**Plekhm2, Pleckstrin homology domain-containing family M member 2 in Rattus norvegicus**

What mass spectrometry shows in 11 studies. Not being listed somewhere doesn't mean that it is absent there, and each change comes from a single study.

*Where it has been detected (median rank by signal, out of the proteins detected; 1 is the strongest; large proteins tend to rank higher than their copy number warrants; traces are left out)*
• neurointermediate lobe of pituitary  no. 2800 of 7400 (2 studies, 2100 to 3400)
• heart  no. 2600 of 5700 (2 studies, 2300 to 3000)
• right ventricle  no. 2600 of 5300 (1 study)
• frontal cortex  no. 3100 of 6700 (1 study)
• cerebellum molecular layer  no. 3100 of 5100 (1 study)
• cardiomyocytes  no. 3200 of 5500 (1 study)
• left atrium  no. 3600 of 5600 (1 study)
• left ventricle  no. 3700 of 5400 (1 study)
• right atrium  no. 3800 of 5700 (1 study)
• spinal cord  no. 4800 of 7100 (1 study)
• bone marrow mesenchymal stromal cells  no. 5000 of 7300 (1 study)

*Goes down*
• angiotumoroid (tumor cells plus microvascular fragments) vs microvascular fragment spheroid [angiotumoroids of primary rat breast tumor cells co-cultured with adipose-derived microvascular fragments in low-attachment culture vs spheroids of rat adipose-derived microvascular fragments grown in low-attachment culture]: quantified only in MVF spheroid (n=4)